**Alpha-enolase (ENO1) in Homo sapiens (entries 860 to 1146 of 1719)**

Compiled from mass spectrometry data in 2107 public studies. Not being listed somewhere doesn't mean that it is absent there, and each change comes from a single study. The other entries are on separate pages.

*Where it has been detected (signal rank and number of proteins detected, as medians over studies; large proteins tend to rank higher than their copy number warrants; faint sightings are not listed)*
olfactory mucosa: no. 97 of 3300 (1 study)
bile duct: no. 88 of 2800 (2 studies, 84 to 93)
nucleus pulposus: no. 49 of 830 (1 study)
nasal mucosa: no. 84 of 2400 (2 studies, 34 to 130)
epidermis: no. 55 of 1000 (5 studies, 26 to 150)
hepatocytes: no. 100 of 3500 (7 studies, 64 to 190)
meninges: no. 91 of 2800 (2 studies, 32 to 150)
muscle-tendon tissue: no. 96 of 3000 (1 study)
subcutaneous adipose tissue: no. 98 of 3100 (4 studies, 45 to 230)
bronchoalveolar lavage fluid: no. 76 of 1800 (5 studies, 11 to 130)
B cells: no. 96 of 2900 (3 studies, 34 to 200)
right ventricle myocardium: no. 92 of 2600 (1 study)
germinal vesicle oocytes: no. 140 of 6000 (1 study)
cortical plate: no. 92 of 2600 (1 study)
cervix: no. 39 of 460 (1 study)
HEK293A cells: no. 120 of 4400 (1 study)
placental villi (Homo sapiens with Zika virus): no. 100 of 3200 (1 study)
1411H cells: no. 85 of 2100 (1 study)
medulla-derived Silk-Ovarioids: no. 45 of 580 (1 study)
myocardium: no. 100 of 2800 (1 study)
vestibular schwannoma: no. 44 of 530 (1 study)
breast milk: no. 42 of 460 (1 study)
glomerulus: no. 75 of 1400 (5 studies, 34 to 93)
2-cell embryo: no. 150 of 6100 (1 study)
heart left ventricle: no. 120 of 4000 (4 studies, 95 to 150)
pheochromocytoma cells: no. 120 of 3600 (1 study)
cultured adipocytes: no. 150 of 6000 (1 study)
RT-112 cells: no. 100 of 2600 (2 studies, 51 to 150)
mural thrombus: no. 85 of 1700 (1 study)
pancreas: no. 120 of 3600 (6 studies, 39 to 190)
chorionic villi: no. 70 of 1100 (2 studies, 61 to 80)
right atrial appendage: no. 130 of 3900 (1 study)
placental villi: no. 120 of 3200 (1 study)
skeletal muscle: no. 100 of 2100 (17 studies, middle half 69 to 120)
kidney stone: no. 44 of 400 (1 study)
semen: no. 78 of 1300 (2 studies, 74 to 82)
gastric tumor stroma: no. 87 of 1500 (1 study)
skeletal muscle fibers: no. 100 of 2200 (7 studies, 57 to 360)
brain capillary: no. 44 of 390 (1 study)
skull bone marrow: no. 150 of 4300 (1 study)
glomeruli: no. 65 of 790 (5 studies, 46 to 240)
cerebral arteries: no. 48 of 430 (1 study)
articular cartilage: no. 59 of 630 (3 studies, 42 to 75)
wound fluid: no. 65 of 750 (1 study)
heart: no. 120 of 2800 (5 studies, 44 to 230)
vertebra bone marrow: no. 180 of 5400 (1 study)
type 2 skeletal muscle fibers: no. 110 of 1900 (1 study)
vagina (microbial community with Homo sapiens): no. 56 of 520 (1 study)
type 1 skeletal muscle fibers: no. 110 of 1900 (1 study)
saliva (microbial community with Homo sapiens): no. 88 of 1200 (2 studies, 63 to 110)
buccal epithelial cells: no. 53 of 440 (1 study)
kidney perfusate: no. 45 of 310 (1 study)
peripheral nerve: no. 54 of 450 (1 study)
brain parenchyma: no. 61 of 570 (1 study)
left ventricle myocardium: no. 130 of 2700 (3 studies, 92 to 990)
uterosacral ligament: no. 77 of 870 (1 study)
arterial media: no. 68 of 670 (1 study)
umbilical artery: no. 59 of 500 (1 study)
skull: no. 180 of 4200 (2 studies, 59 to 300)
left atrial appendage: no. 130 of 2200 (1 study)
interventricular septum: no. 210 of 5400 (1 study)
aqueous humor: no. 76 of 700 (7 studies, 39 to 190)
lens capsule: no. 78 of 680 (2 studies, 45 to 110)
articular cartilage middle zone: no. 31 of 110 (1 study)
red blood cells: no. 66 of 490 (9 studies, middle half 50 to 100)
appendix: no. 140 of 2000 (1 study)
bone marrow reticulocytes: no. 130 of 1700 (1 study)
nasopharyngeal swab (Homo sapiens with Severe acute respiratory syndrome coronavirus 2): no. 31 of 100 (1 study)
PEO1 cells: no. 250 of 6300 (1 study)
intervertebral disc: no. 88 of 750 (2 studies, 68 to 110)
abdominal aorta: no. 81 of 600 (1 study)
fingerprint skin: no. 25 of 57 (1 study)
kidney tubules: no. 230 of 5000 (1 study)
reticulocytes: no. 110 of 1200 (1 study)
intracellular in epithelial cells (Pseudomonas aeruginosa with Homo sapiens): no. 220 of 4200 (1 study)
OV231 cells: no. 290 of 7200 (1 study)
seminal plasma: no. 74 of 460 (2 studies, 53 to 95)
CHP-212 cells: no. 150 of 1900 (1 study)
annulus fibrosus: no. 35 of 100 (1 study)
peritoneum: no. 63 of 320 (1 study)
drain fluid: no. 140 of 1500 (1 study)
bile: no. 160 of 2000 (2 studies, 54 to 270)
intervertebral disc (Homo sapiens with Mycobacterium tuberculosis): no. 140 of 1400 (1 study)
bronchoalveolar lavage fluid (Homo sapiens with Severe acute respiratory syndrome coronavirus 2): no. 100 of 720 (1 study)
vertebral bone marrow: no. 110 of 760 (1 study)
oocytes: no. 170 of 1900 (1 study)
blood: no. 120 of 950 (3 studies, 67 to 150)
hair shaft: no. 84 of 440 (3 studies, 68 to 98)
surgical drain fluid: no. 170 of 1700 (1 study)
HBLAK cells: no. 210 of 2400 (1 study)
temporal cortex: no. 320 of 4800 (2 studies, 300 to 330)
lung fibroblasts on scaffold: no. 92 of 390 (1 study)
exhaled breath condensate (Homo sapiens with Mycobacterium tuberculosis): no. 77 of 240 (1 study)
N/TERT-1 keratinocytes: no. 420 of 6900 (1 study)
vertebral bone: no. 98 of 360 (1 study)
jaw bone: no. 71 of 190 (1 study)
liver perfusate: no. 68 of 170 (1 study)
articular cartilage deep zone: no. 52 of 99 (1 study)
intracranial artery: no. 120 of 420 (1 study)
articular cartilage superficial zone: no. 67 of 120 (1 study)
intestine: no. 300 of 2400 (2 studies, 120 to 470)
follicular fluid: no. 190 of 980 (1 study)
amniotic fluid cells: no. 260 of 1800 (3 studies, 35 to 380)
vitreous humor: no. 160 of 600 (4 studies, 110 to 320)
skeletal muscle interstitial fluid: no. 130 of 380 (1 study)
platelet-rich fibrin: no. 89 of 180 (1 study)
dental plaque (microbial community with Homo sapiens): no. 330 of 2500 (1 study)
urine: no. 210 of 900 (13 studies, middle half 120 to 260)
palmar fascia: no. 89 of 160 (1 study)
synovial fluid: no. 130 of 310 (3 studies, 110 to 200)
lymph: no. 120 of 250 (1 study)
bone marrow-derived mesenchymal stromal cells: no. 200 of 650 (1 study)
cerebrospinal fluid: no. 270 of 750 (29 studies, middle half 210 to 410)
exhaled breath condensate: no. 170 of 270 (1 study)
stool: no. 200 of 370 (1 study)
occipital artery: no. 690 of 4200 (1 study)
blood serum: no. 260 of 480 (6 studies, 73 to 270)
feces (microbial community with Homo sapiens): no. 470 of 1600 (2 studies, 99 to 850)
temporal artery: no. 810 of 4200 (1 study)
blood plasma: no. 310 of 520 (16 studies, middle half 230 to 340)
feces: no. 380 of 610 (1 study)
infected red blood cells (Plasmodium falciparum with Homo sapiens): no. 1000 of 1900 (1 study)

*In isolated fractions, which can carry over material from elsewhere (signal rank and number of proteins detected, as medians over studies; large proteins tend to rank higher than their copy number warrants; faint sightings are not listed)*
K562 cells, NP-40-soluble fraction: no. 1 of 5400 (1 study)
hippocampus, lysis buffer extract: no. 1 of 4300 (1 study)
HEK293 cells, soluble fraction: no. 1 of 4300 (1 study)
pancreatic ductal adenocarcinoma cells, secretome: no. 1 of 3100 (1 study)
HCT116 cells, culture medium: no. 1 of 2400 (2 studies)
LoVo cells, culture medium: no. 1 of 2100 (1 study)
JEG-3 cells, extracellular vesicles (Homo sapiens with Zika virus): no. 1 of 1600 (1 study)
retina, RIPA buffer extract: no. 2 of 4600 (1 study)
retina, lysis buffer extract: no. 2 of 4400 (1 study)
COLO 205 cells, culture medium: no. 2 of 2200 (1 study)
RKO cells, culture medium: no. 2 of 2200 (1 study)
HT-29 cells, culture medium: no. 2 of 2200 (1 study)
U937 cells, culture medium: no. 2 of 2100 (1 study)
HCT116 cells, cytoplasm: no. 2 of 3000 (2 studies, 1 to 4)
MDA-MB-231 cells, cytosol: no. 3 of 4200 (1 study)
lung cancer cell lines, culture medium: no. 3 of 4100 (1 study)
colorectal cancer cell lines, culture medium: no. 3 of 4100 (1 study)
brain microvascular endothelial cells, culture medium: no. 2 of 1700 (1 study)
JEG-3 cells, extracellular vesicles: no. 2 of 1600 (1 study)
fibroblasts, cytosol: no. 4 of 6100 (1 study)
HEK293 cells, cytosol: no. 2 of 2200 (2 studies, 2 to 3)
pancreatic cancer cells, culture medium: no. 2 of 1300 (1 study)
pancreatic cancer cell lines, culture medium: no. 3 of 2900 (2 studies, 1 to 5)
Expi293F cells, extracellular vesicles: no. 3 of 2900 (1 study)
LN-308 cells, culture medium: no. 2 of 1100 (1 study)
BEAS-2B cells, cytoplasm: no. 4 of 3800 (1 study)
fibroblasts, cytosol (Homo sapiens with Murine respirovirus): no. 5 of 5900 (1 study)
HCC4011 cells, culture medium: no. 2 of 850 (1 study)
H3255 cells, culture medium: no. 2 of 840 (1 study)
HEK293F cells, cytosol: no. 4 of 2900 (1 study)
induced pluripotent stem cells, culture medium: no. 3 of 1600 (1 study)
BxPC-3 cells, culture medium: no. 4 of 2600 (1 study)
A431 cells, culture medium: no. 3 of 1100 (1 study)
MIA PaCa-2 cells, soluble fraction: no. 4 of 2000 (1 study)
HEK293F cells, cytoplasm: no. 7 of 5700 (1 study)
LS1034 cells, culture medium: no. 7 of 5700 (1 study)
BT-549 cells, extracellular vesicles: no. 1 of 110 (1 study)
1411H cells, culture medium: no. 3 of 990 (1 study)
HEK293 cells, culture medium: no. 5 of 2500 (1 study)
prostate cancer cells, culture medium: no. 6 of 3600 (2 studies, 5 to 7)
OMM2.5 cells, extracellular vesicles: no. 4 of 1600 (1 study)
HCC4006 cells, culture medium: no. 3 of 850 (1 study)
MEG-01 cells, secretome: no. 5 of 2300 (1 study)
pancreatic cells, culture medium: no. 2 of 370 (1 study)
Caco-2 cells, culture medium: no. 5 of 2100 (2 studies, 4 to 6)
Brodmann area 39 cortex, sarkosyl-insoluble fraction: no. 4 of 1200 (1 study)
MHCC97L cells, culture medium: no. 4 of 1100 (1 study)
glioblastoma cells, culture medium: no. 6 of 2300 (2 studies, 1 to 11)
SiHa cells, cytoplasm: no. 6 of 2200 (1 study)
breast cancer cell lines, culture medium: no. 5 of 1500 (1 study)
HPDE H6c7 cells, culture medium: no. 3 of 510 (1 study)
pancreatic cancer cell lines, cell surface: no. 8 of 3600 (1 study)
white matter, extracellular vesicles: no. 8 of 3500 (1 study)
trophectoderm stem cells, extracellular vesicles: no. 7 of 2300 (1 study)
PANC-1 cells, culture medium: no. 6 of 1600 (3 studies, 4 to 69)
frontal cortex, aggregate-depleted supernatant: no. 6 of 1500 (1 study)
LoVo cells, extracellular vesicles: no. 7 of 2000 (1 study)
HPDE cells, culture medium: no. 7 of 2000 (1 study)
pancreatic cancer stem cells, culture medium: no. 6 of 1400 (1 study)
HUVEC, culture medium: no. 9 of 3100 (1 study)
SW480 cells, culture medium: no. 10 of 3700 (2 studies, 3 to 17)
MDA-MB-231 cells, culture medium: no. 8 of 2300 (4 studies, 2 to 15)
MDA-MB-231 cells, sheddome supernatant: no. 8 of 2100 (1 study)
HaCaT cells, culture medium: no. 6 of 1100 (3 studies, 2 to 8)
iPSC-derived astrocytes, extracellular vesicles: no. 11 of 3600 (1 study)
C-33 A cells, cytoplasm: no. 9 of 2300 (1 study)
A549 cells, cytosol (Homo sapiens with Influenza A virus): no. 3 of 240 (1 study)
pancreatic stellate cells, culture medium: no. 9 of 2100 (1 study)
SW480 cells, extracellular vesicles: no. 8 of 1600 (2 studies)
MIA PaCa-2 cells, culture medium: no. 10 of 2500 (3 studies, 3 to 62)
iPSC-derived astrocytes, extracellular vesicles (Homo sapiens with JC polyomavirus): no. 12 of 3600 (1 study)
HNSCC cell lines, culture medium: no. 11 of 3000 (1 study)
HT-29 cells, extracellular vesicles: no. 10 of 2300 (1 study)
Man-13 embryonic stem cells, culture medium: no. 10 of 2300 (1 study)
KM12L4a cells, culture medium: no. 11 of 2700 (1 study)
3D bone model, culture medium: no. 10 of 2300 (1 study)
NGP cells, plasma membrane: no. 16 of 5500 (1 study)
Caco-2 cells, extracellular vesicles: no. 9 of 1700 (1 study)
H1650 cells, culture medium: no. 6 of 730 (1 study)
HS-5 cells, culture medium: no. 10 of 1900 (1 study)
SUIT-2 cells, culture medium: no. 10 of 1900 (1 study)
circulating angiogenic cells, culture medium: no. 8 of 1100 (1 study)
engineered vascular tissue, soluble extract: no. 22 of 8100 (1 study)
iPSC-derived astrocytes, culture medium: no. 14 of 3100 (1 study)
naive pluripotent stem cells, chromatin: no. 19 of 5600 (1 study)
THP-1 macrophages, culture medium: no. 8 of 970 (3 studies, 5 to 9)
MHCCLM3 cells, extracellular vesicles: no. 10 of 1500 (1 study)
LN-18 cells, culture medium: no. 6 of 510 (1 study)
HepG2 cells, culture medium: no. 9 of 1100 (1 study)
spinal cord, synaptoneurosomes: no. 20 of 5500 (1 study)
H1703 cells, culture medium: no. 9 of 1100 (1 study)
DiFi cells, supermeres: no. 9 of 1100 (2 studies, 5 to 13)
LNCaP cells, extracellular vesicles: no. 17 of 3800 (1 study)
brain, total lysate: no. 9 of 1100 (1 study)
A549 cells, cytosol: no. 4 of 210 (1 study)
H69AR cells, membranes: no. 8 of 830 (1 study)
MOLM-14 cells, extracellular vesicles: no. 15 of 2800 (1 study)
T98G cells, culture medium: no. 6 of 450 (1 study)
neutrophils, cytosol: no. 9 of 980 (2 studies, 8 to 10)
MDA-MB-231 cells, membranes: no. 19 of 4300 (1 study)
THP-1 cells, culture medium: no. 13 of 2000 (1 study)
IMR-90 cells, soluble fraction: no. 25 of 7100 (1 study)
MDA-MB-231 cells, exosomes: no. 7 of 530 (1 study)
MDA-MB-468 cells, culture medium: no. 15 of 2400 (1 study)
substantia nigra, neuromelanin granules: no. 13 of 1800 (1 study)
PLB-985 cells, extracellular vesicles: no. 12 of 1500 (1 study)
SU-DHL-5 cells, chromatin: no. 18 of 3400 (1 study)
H522 cells, culture medium: no. 11 of 1300 (1 study)
HCC4018 cells, culture medium: no. 12 of 1500 (1 study)
LAPC-4 cells, extracellular vesicles: no. 24 of 5600 (1 study)
HD-MB03 cells, nucleus: no. 15 of 2200 (1 study)
H2228 cells, culture medium: no. 12 of 1300 (1 study)
Huh7 cells, cytoplasm: no. 25 of 5700 (1 study)
HUVEC, extracellular matrix deposit: no. 14 of 1700 (1 study)
COLO 205 cells, extracellular vesicles: no. 16 of 2100 (1 study)
brain white matter, myelin: no. 24 of 4600 (1 study)
HIPEC cells, extracellular vesicles (Homo sapiens with Human betaherpesvirus 5): no. 17 of 2300 (1 study)
PLB-985 cells, extracellular vesicles (Homo sapiens with Aspergillus fumigatus): no. 14 of 1500 (1 study)
apoptotic bodies, extracellular vesicles: no. 17 of 2200 (1 study)
NCI-H2081 cells, culture medium: no. 14 of 1400 (1 study)
kidney organoids, cellular fraction: no. 24 of 4100 (1 study)
H1975 cells, culture medium: no. 13 of 1200 (1 study)
PC-3 cells, extracellular vesicles: no. 12 of 1000 (3 studies, 10 to 24)
AsPC-1 cells, culture medium: no. 14 of 1300 (1 study)
HCA2 fibroblasts, cytosol: no. 7 of 300 (1 study)
glioma cells, extracellular vesicles: no. 13 of 980 (1 study)
16HBE14o- cells, extracellular vesicles: no. 12 of 830 (1 study)
786-O cells, extracellular vesicles: no. 11 of 690 (1 study)
fetal cortex cerebroids, cellular CHAPS-soluble fraction: no. 22 of 2700 (1 study)
frontal cortex, high-speed pellet: no. 14 of 1100 (1 study)
neuroblastoma tumoroids, culture medium: no. 15 of 1200 (1 study)
bronchial epithelial cells, mucus: no. 27 of 4000 (1 study)
nasal epithelial cells, mucus: no. 27 of 4000 (1 study)
hTERT-RPE1 cells, culture medium: no. 10 of 540 (1 study)
BJ fibroblasts, protein aggregates: no. 17 of 1500 (1 study)
SW1573 cells, culture medium: no. 14 of 970 (1 study)
C91/PL cells, virions (Homo sapiens with Human T-lymphotropic virus 1): no. 21 of 2100 (1 study)
engineered vascular tissue, ECM-enriched extract (guanidine): no. 41 of 7800 (1 study)
HEK293T cells, microsomes: no. 38 of 6400 (1 study)
U-87 MG cells, extracellular vesicles: no. 7 of 210 (1 study)
HIPEC cells, extracellular vesicles: no. 23 of 2200 (1 study)
breast cancer bone metastatic cells, Dact1 condensates: no. 16 of 1100 (1 study)
MCF-7 cells, culture medium: no. 12 of 580 (1 study)
KG-1a cells, SMA-resistant membranes: no. 26 of 2700 (1 study)
pancreatic cancer cell lines, nucleus: no. 27 of 2800 (1 study)
H1299 cells, extracellular vesicles: no. 13 of 640 (1 study)
seminal plasma, extracellular vesicles: no. 25 of 2200 (1 study)
CD4+ T cells, extracellular vesicles: no. 17 of 1000 (1 study)
WI-26 fibroblasts, culture medium: no. 24 of 2000 (1 study)
U2OS cells, mitochondria-enriched membranes: no. 34 of 3900 (1 study)
regulatory T cells, extracellular vesicles: no. 16 of 840 (1 study)
K562 cells, extracellular vesicles: no. 23 of 1700 (2 studies, 19 to 27)
monocyte-derived macrophages, culture medium: no. 17 of 930 (1 study)
OE21 cells, culture medium: no. 20 of 1200 (1 study)
PANC-1 cells, extracellular vesicles: no. 29 of 2500 (1 study)
BLaER1 cells, chromatin: no. 40 of 4800 (1 study)
HCT116 cells, membranes: no. 32 of 3100 (2 studies, 29 to 36)
BV-173 cells, cell surface: no. 30 of 2500 (1 study)
K562 cells, lysosomal insoluble fraction: no. 36 of 3600 (1 study)
foreskin fibroblasts, cytoplasm: no. 48 of 5900 (1 study)
iPSC-derived motor neurons, synaptosomes: no. 37 of 3300 (1 study)
BEAS-2B cells, nucleus: no. 40 of 3600 (1 study)
MCF7 cells, nucleus: no. 21 of 980 (1 study)
endometrial stromal cells, culture medium: no. 12 of 340 (2 studies, 7 to 18)
activated naive B cells, cytoplasm: no. 16 of 560 (1 study)